**Negative-mode metabolites of vehicle-treated human HT1080 fibrosarcoma cells**

HT1080 is a human fibrosarcoma cell line that is widely used to study ferroptosis. Here the cells were exposed to the DMSO vehicle alone for 2 h. They were then extracted with cold 80% methanol and analysed by reversed-phase LC-MS in negative ion mode.

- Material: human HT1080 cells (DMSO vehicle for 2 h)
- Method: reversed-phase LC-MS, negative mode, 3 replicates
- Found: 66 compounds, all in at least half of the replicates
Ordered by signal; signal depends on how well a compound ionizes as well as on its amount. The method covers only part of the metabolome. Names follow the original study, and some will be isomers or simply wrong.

Pyroglutamic acid; Lactic acid; UDP-N-acetylglucosamine; Pantothenic acid; Glutathione disulfide; Malic acid; GABA; UDP-glucuronic acid; UDP-glucose; UTP; Citric acid; Fumaric acid; Glycerol 3-phosphate; CTP; Glucose 6-phosphate; Succinic acid; NAD+; N-Acetylglutamic acid; Glutathione; Folic acid.
Fructose 1,6-bisphosphate; NADH; GTP; 2-Oxoisovaleric acid; 2-Oxoglutaric acid; Sarcosine; 3-Phosphoglyceric acid; N-Carbamoylaspartic acid; dTTP; Isocitric acid; Pyruvic acid; ADP-glucose; Aconitic acid; UDP; AMP; Glutathione S-sulfonate; N-Acetylalanine; Indole-3-carboxylic acid; 6-Phosphogluconic acid; Ribose phosphate.
dATP; UMP; Glucose 1-phosphate; NADP+; FGAR; GDP; Gluconic acid; Octulose phosphate; Sedoheptulose bisphosphate; Uric acid; Sedoheptulose phosphate; dCTP; 4-Pyridoxic acid; N-Acetylglucosamine 1-phosphate or N-Acetylglucosamine 6-phosphate; Riboflavin; CDP; 5'-Methylthioadenosine; Acetyl-CoA; FAD; Octulose bisphosphate.
FMN; Kynurenine; 2-Dehydrogluconic acid; Uridine; Inosine; Guanosine.

Pyroglutamate and lactate give the largest signals. Part of the pyroglutamate signal may come from glutamine and glutamate cyclising in the ion source. Nucleotide sugars used for glycosylation and glucuronidation (UDP-N-acetylglucosamine, UDP-glucuronate, UDP-glucose) are prominent, while the redox cofactors and flavins sit far lower; peak areas also depend on how well each compound ionises.